## EGM_16969 – AAA+ ATPase domain-containing protein, Macaca fascicularis [G7PBN2]

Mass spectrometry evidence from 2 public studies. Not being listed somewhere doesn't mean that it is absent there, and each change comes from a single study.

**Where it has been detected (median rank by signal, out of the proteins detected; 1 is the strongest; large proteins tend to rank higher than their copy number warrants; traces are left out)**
cerebral cortex — no. 26 of 5300 (1 study)
spinal cord — no. 34 of 5200 (1 study)
liver — no. 1200 of 4300 (1 study)